# l(2)gd1, Coiled-coil and C2 domain-containing protein 1-like, Drosophila melanogaster [Q9VKJ9]

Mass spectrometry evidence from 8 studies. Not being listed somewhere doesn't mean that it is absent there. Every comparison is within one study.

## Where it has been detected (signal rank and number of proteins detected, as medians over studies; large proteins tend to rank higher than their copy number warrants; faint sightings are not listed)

- prepupa: #1300 of 6900 (1 study)
- S2R+ cells: #1100 of 4200 (1 study)
- preblastoderm embryo extract: #1400 of 2500 (1 study)
- larva: #2200 of 5100 (2 studies, 1400 to 3000)
- testis: #2800 of 5700 (1 study)
- head: #3200 of 5800 (2 studies, 2700 to 3600)

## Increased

- salm knockdown vs wild type — indirect flight muscles of adult Drosophila melanogaster — 2.1× (n=2)

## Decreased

- heterozygous atg2 mutation vs mtDNA mutator alone — whole third instar Drosophila melanogaster larvae — 1.9× (n=4)

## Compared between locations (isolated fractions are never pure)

- jump muscle vs flight muscle — Drosophila melanogaster — 1.4× higher (n=2)